Title: Human A2780 ovarian cancer cells: 3D spheroid versus 2D monolayer culture

A2780 human ovarian cancer cells were grown either as a flat monolayer or as three-dimensional spheroids. Spheroid culture is used to enrich cancer stem-like cells and to mimic the nutrient, oxygen and cell-contact gradients of small tumour nodules. Whole-cell proteins from both conditions were compared by label-free mass spectrometry using spectral counts.

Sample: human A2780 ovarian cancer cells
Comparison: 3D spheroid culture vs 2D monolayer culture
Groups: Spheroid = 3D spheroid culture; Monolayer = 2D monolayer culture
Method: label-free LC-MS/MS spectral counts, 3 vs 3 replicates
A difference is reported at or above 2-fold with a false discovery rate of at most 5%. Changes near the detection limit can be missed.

Of 2752 proteins tested, 4 were higher and 1 lower in “Spheroid” than in “Monolayer”.

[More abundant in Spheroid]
{"Symbol": "IDI1", "Protein": "Isopentenyl-diphosphate Delta-isomerase 1", "Fold": "13x", "Consistent replicates": "3/3", "q": 0.02}
{"Symbol": "FDPS", "Protein": "Farnesyl pyrophosphate synthase", "Fold": "13x", "Consistent replicates": "3/3", "q": 0.02}

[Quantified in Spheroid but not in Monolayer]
{"Symbol": "VGF", "Description": "Neurosecretory protein VGF", "Replicates detected": "3/3"}
{"Symbol": "ECM1", "Description": "Extracellular matrix protein 1", "Replicates detected": "3/3"}

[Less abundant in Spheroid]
{"Gene": "FLNA", "Name": "Filamin-A", "Fold": "6.6x", "Consistent replicates": "3/3", "q": 0.002}

Few proteins differ between the two culture formats. Among the largest measured increases in spheroids are IDI1 and FDPS, consecutive enzymes of the mevalonate pathway that supplies isoprenoids and cholesterol. Filamin-A, an actin cross-linker that links the cytoskeleton to adhesion receptors, is lower in spheroids, consistent with cells no longer spreading on a flat substrate.